Macaca fascicularis TNKS1BP1 (Tankyrase 1 binding protein 1)

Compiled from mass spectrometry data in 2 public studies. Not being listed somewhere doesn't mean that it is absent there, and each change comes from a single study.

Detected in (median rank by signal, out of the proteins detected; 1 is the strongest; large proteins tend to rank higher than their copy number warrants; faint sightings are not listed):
* cerebral cortex; rank 2000 of 5300 (1 study)
* spinal cord; rank 3300 of 5200 (1 study)

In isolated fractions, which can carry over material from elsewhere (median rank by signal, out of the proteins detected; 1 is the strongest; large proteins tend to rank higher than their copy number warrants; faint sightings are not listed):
* cerebral cortex, synaptosomes; rank 1500 of 7900 (1 study)